Cilia-targeted versus cytosolic BioID2 proximity labelling in mouse IMCD3 kidney cells

IMCD3 is a mouse kidney collecting-duct epithelial line that forms primary cilia when serum is withdrawn. BioID2 is a promiscuous biotin ligase that tags proteins within a few nanometres. Fused to the N-terminal region of NPHP3 (residues 1–203), which carries a lipid anchor, it is carried into the ciliary membrane. Comparing streptavidin pull-downs from this cilia-targeted ligase with those from free BioID2 shows which proteins sit near the cilium rather than in the general cytoplasm.

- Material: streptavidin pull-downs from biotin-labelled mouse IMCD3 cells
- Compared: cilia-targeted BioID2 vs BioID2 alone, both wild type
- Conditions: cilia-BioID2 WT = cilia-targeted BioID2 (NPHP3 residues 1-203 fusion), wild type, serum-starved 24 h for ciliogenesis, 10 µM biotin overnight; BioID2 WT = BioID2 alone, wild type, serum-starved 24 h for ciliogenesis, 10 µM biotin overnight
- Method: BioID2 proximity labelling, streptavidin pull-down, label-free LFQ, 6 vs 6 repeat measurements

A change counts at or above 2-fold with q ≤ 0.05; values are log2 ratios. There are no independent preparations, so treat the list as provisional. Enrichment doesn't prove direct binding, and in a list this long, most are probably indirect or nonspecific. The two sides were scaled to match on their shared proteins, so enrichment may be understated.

Of 1545 proteins compared, 118 were enriched.

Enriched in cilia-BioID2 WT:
- Iqce [Q6PCQ0] [+7.1]
- Ccdc88a [Q5SNZ0] [+6.8]
- Traf3ip1 [Q149C2] [+3.8]
- Lca5 [Q80ST9] [+3.3]
- Usp53 [P15975] [+2.8]
- Sult1c2 [Q9D939] [+2.7]
- Pcm1 [Q9R0L6] [+2.7]
- Fam171a2 [A2A699] [+2.7]
- Ift43 [Q9DA69] [+2.5]
- Axin1 [O35625] [+2.4]
- Ppl [Q9R269] [+2.2]
- Pola2 [P33611] [+2.1]
- Erbin [Q80TH2] [+2.0]
- Lnpep [Q8C129] [+2.0]
- Tmem237 [Q3V0J1] [+1.9]
- Ckap2 [Q3V1H1] [+1.8]
- Ptpn13 [Q64512] [+1.8]
- Cavin1 [O54724] [+1.8]
- Ogt [Q8CGY8] [+1.8]
- Apc [Q61315] [+1.8]
- Patj [Q63ZW7] [+1.7]
- Map6 [Q7TSJ2] [+1.7]
- Arhgap29 [Q8CGF1] [+1.6]
- P4hb [P09103] [+1.6]
- Nfx1 [B1AY10] [+1.6]
- Plekha7 [Q3UIL6] [+1.6]
- Mccc1 [Q99MR8] [+1.6]
- Hagh [Q99KB8] [+1.6]
- Pc [Q05920] [+1.6]
- Lzts2 [Q91YU6] [+1.5]
- Sipa1l3 [G3X9J0] [+1.5]
- Nae1 [Q8VBW6] [+1.5]
- Spry1 [Q9QXV9] [+1.5]
- Pard3 [Q99NH2] [+1.5]
- Gli3 [Q61602] [+1.5]
- Ythdf3 [Q8BYK6] [+1.5]
- Mthfd2 [P18155] [+1.5]
- Magi3 [Q9EQJ9] [+1.4]
- Lsr [Q99KG5] [+1.4]
- Dbt [P53395] [+1.4]
- Ogdh [Q60597] [+1.4]
- Pkp3 [Q9QY23] [+1.4]
- Tjp3 [Q9QXY1] [+1.4]
- Aldoa [P05064] [+1.4]
- Cfap36 [Q8C6E0] [+1.4]
- Dlst [Q9D2G2] [+1.4]
- Cep131 [Q62036] [+1.4]
- Atp5f1d [Q9D3D9] [+1.3]
- Dvl2 [Q60838] [+1.3]
- Fam83h [Q148V8] [+1.3]
- Timm13 [P62075] [+1.3]
- Ckap2l [Q7TS74] [+1.3]
- N4bp3 [Q8C7U1] [+1.3]
- Afdn [Q9QZQ1] [+1.3]
- Vangl1 [Q80Z96] [+1.3]
- Flnc [Q8VHX6] [+1.3]
- Etfb [Q9DCW4] [+1.3]
- Ddx3x/D1Pas1 [Q62167] [+1.2]
- Sdha [Q8K2B3] [+1.2]
- Uqcrh [P99028] [+1.2]
- Dvl1 [P51141] [+1.2]
- Washc2 [Q6PGL7] [+1.2]
- Eif3j1/Eif3j2 [Q3UGC7] [+1.2]
- Cxadr [P97792] [+1.2]
- Stx7 [O70439] [+1.2]
- Mrpl39 [Q9JKF7] [+1.2]
- Cobl [Q5NBX1] [+1.2]
- Igf2r [Q07113] [+1.2]
- Hspa4l [P48722] [+1.2]
- Inpp5e [Q9JII1] [+1.2]
- Arfgap3 [Q9D8S3] [+1.1]
- Atp5pd [Q9DCX2] [+1.1]
- Atp6v1g1 [Q9CR51] [+1.1]
- Gpbp1 [Q6NXH3] [+1.1]
- Hspa9 [P38647] [+1.1]
- Ppp1r13b [Q62415] [+1.1]
- Usp43 [Q8BUM9] [+1.1]
- Gapdh [P16858] [+1.1]
- Clpp [O88696] [+1.1]
- Atp6v1e1 [P50518] [+1.1]
- Qki [Q9QYS9] [+1.1]
- Pkp4 [Q68FH0] [+1.1]
- Myh9 [Q8VDD5] [+1.1]
- Ywhag [P61982] [+1.1]
- Nhsl3 [A2A7S8] [+1.1]
- Scrib [Q80U72] [+1.1]
- Rps21 [Q9CQR2] [+1.1]
- Pcmt1 [P23506] [+1.0]
- Phldb1 [Q6PDH0] [+1.0]
- Suclg2 [Q9Z2I8] [+1.0]
- Rplp1 [P47955] [+1.0]
- Rplp2 [P99027] [+1.0]
- Lrrc1 [Q80VQ1] [+1.0]
- Spice1 [Q8C804] [+1.0]
- Dlg1 [Q811D0] [+1.0]
- Ppfibp1 [Q8C8U0] [+1.0]
- Ccdc85c [E9Q6B2] [+1.0]
- Vamp8 [O70404] [+1.0]
- Hspa4 [Q61316] [+1.0]
- Prdx5 [P99029] [+1.0]
- Rell1 [Q8K2J7] [+1.0]
- Hspe1 [Q64433] [+1.0]

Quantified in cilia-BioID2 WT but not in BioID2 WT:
- Unc119 [Q9Z2R6] [6/6 replicates]
- Efcab7 [Q8VDY4] [6/6 replicates]
- Anks6 [Q6GQX6] [6/6 replicates]
- Usp6nl [Q80XC3] [6/6 replicates]
- Ttc23 [Q8CHY7] [6/6 replicates]
- Farp2 [Q91VS8] [6/6 replicates]
- Zdhhc5 [Q8VDZ4] [6/6 replicates]
- Uap1l1 [Q3TW96] [6/6 replicates]
- Prr15l [Q8JZM2] [5/6 replicates]
- Ccdc66 [Q6NS45] [6/6 replicates]
- Ccdc102a [Q3TMW1] [6/6 replicates]
- Magi1 [Q6RHR9] [5/6 replicates]
- Ubqln4 [Q99NB8] [6/6 replicates]
- Ldhb [P16125] [6/6 replicates]
- Tbc1d31 [Q6NXY1] [6/6 replicates]
- Mat2a [Q3THS6] [5/6 replicates]

The proteins most enriched by the ciliary bait include known cilium and transition-zone proteins such as Iqce, Traf3ip1 (IFT54), lebercilin, Ift43, Tmem237, Anks6 and Pcm1, along with Unc119, which carries lipidated cargo such as NPHP3 into cilia. Polarity and junction scaffolds such as Scrib, Patj, Erbin, Magi1 and Magi3 are also enriched. Proximity labelling also marks proteins met at the ciliary base or during transport, so not every enriched protein lives inside the cilium. The six replicates per line are technical repeats of a single cell line.